== Arabidopsis thaliana TIC62 – Protein TIC 62, chloroplastic ==

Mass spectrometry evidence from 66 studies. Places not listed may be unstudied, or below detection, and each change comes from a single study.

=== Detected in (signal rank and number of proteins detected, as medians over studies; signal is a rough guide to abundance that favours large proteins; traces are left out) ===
- leaf epidermis (Arabidopsis thaliana with Fusarium graminearum)	rank 320 of 3600 (1 study)
- leaf epidermis	rank 380 of 3700 (1 study)
- whole plant	rank 510 of 4600 (5 studies, 240 to 4300)
- leaf	rank 400 of 2300 (16 studies, middle half 250 to 830)
- shoot	rank 540 of 4100 (6 studies, 310 to 1400)
- rosette	rank 460 of 2700 (4 studies, 260 to 910)
- seedling	rank 810 of 3800 (18 studies, middle half 590 to 1300)
- dry seed	rank 750 of 2800 (1 study)
- seedling (Arabidopsis thaliana with Actinacidiphila cocklensis)	rank 880 of 2400 (1 study)
- seedling (Arabidopsis thaliana with Actinacidiphila bryophytorum)	rank 950 of 2400 (1 study)
- seed	rank 4600 of 7800 (1 study)

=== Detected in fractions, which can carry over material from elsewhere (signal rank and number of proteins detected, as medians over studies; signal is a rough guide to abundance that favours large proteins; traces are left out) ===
- leaf, chloroplasts	rank 53 of 1400 (1 study)
- chloroplasts	rank 66 of 2000 (2 studies, 63 to 69)
- thylakoid, stroma lamellae	rank 32 of 410 (1 study)
- leaf, thylakoid BN-PAGE band 3	rank 31 of 380 (1 study)
- shoot, thylakoids	rank 82 of 2600 (1 study)
- leaf, thylakoid BN-PAGE band 1	rank 40 of 460 (1 study)
- thylakoid, grana	rank 29 of 240 (1 study)
- leaf, thylakoid BN-PAGE band 2	rank 46 of 440 (1 study)
- leaf, thylakoid membranes	rank 95 of 1100 (3 studies, 79 to 100)
- leaf, membranes	rank 360 of 2000 (2 studies, 170 to 550)
- leaf, cell wall	rank 600 of 2300 (1 study)

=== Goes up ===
- Cvi-0 vs Col-0, imbibed seeds, polysomal fraction — seeds of Arabidopsis thaliana accession Cvi-0 vs seeds of Arabidopsis thaliana accession Col-0 — 2.6-fold (n=3)
- 8 h white light vs 0 h (etiolated) — whole seedlings of Arabidopsis thaliana Col-0 grown 3 days in the dark — 2-fold (n=3)
- 24 h white light vs 0 h (etiolated) — whole seedlings of Arabidopsis thaliana Col-0 grown 3 days in the dark — 9.1-fold (n=3)
- 48 h white light vs 0 h (etiolated) — whole seedlings of Arabidopsis thaliana Col-0 grown 3 days in the dark — 16-fold (n=3)
- 72 h white light vs 0 h (etiolated) — whole seedlings of Arabidopsis thaliana Col-0 grown 3 days in the dark — 30-fold (n=3)
- 96 h white light vs 0 h (etiolated) — whole seedlings of Arabidopsis thaliana Col-0 grown 3 days in the dark — 33-fold (n=3)
- light-grown vs dark-grown — Arabidopsis thaliana cell suspension cultures — 5.4-fold (n=4)

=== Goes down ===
- simultaneous copper and iron deficiency vs control — rosette leaves of hydroponically grown Arabidopsis thaliana Col-0 plants — 2.7-fold (n=4)
- pNHP1 line vs wild type — leaves of 28-day-old Arabidopsis thaliana plants — 1.8-fold (n=3)
- pNHP2 line vs wild type — leaves of 28-day-old Arabidopsis thaliana plants — 1.8-fold (n=3)
- bpg2 mutant with heterozygous uS10c deletion vs wild type — 3-day-old Arabidopsis thaliana seedlings — 2.9-fold (n=3)
- lincomycin vs untreated, in Col-0 — 6-day-old Arabidopsis thaliana Col-0 seedlings — 14-fold (n=3)
- lincomycin vs untreated, in gun1-102 mutant — 6-day-old Arabidopsis thaliana gun1-102 mutant seedlings — 5-fold (n=3)
- var1-1 mutant vs wild type, under cold stress at 12 °C — whole Arabidopsis thaliana plants — 6.9-fold (n=3)
- proUBQ10::sfGFP-MfnG (OMY-producing) vs wild type — shoots of 14-day-old Arabidopsis thaliana seedlings grown on MS Gelzan plates — 1.6-fold (n=3)
- carbon starvation vs control with carbon — Arabidopsis thaliana Col-0 plants — 4.4-fold (n=4)
- nitrogen starvation vs control with nitrogen — Arabidopsis thaliana Col-0 plants — 6.9-fold (n=4)
- carbon starvation vs control with carbon, in atg5 knockout — Arabidopsis thaliana plants — 5-fold (n=4)
- nitrogen starvation vs control with nitrogen, in atg5 knockout — Arabidopsis thaliana plants — 32-fold (n=4); this study has 4 more such comparisons

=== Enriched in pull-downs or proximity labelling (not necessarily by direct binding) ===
- SWP73B-YFP pull-down vs YFP-only control — anti-GFP pull-downs from three-week-old Arabidopsis thaliana plants — 2.2-fold (n=6)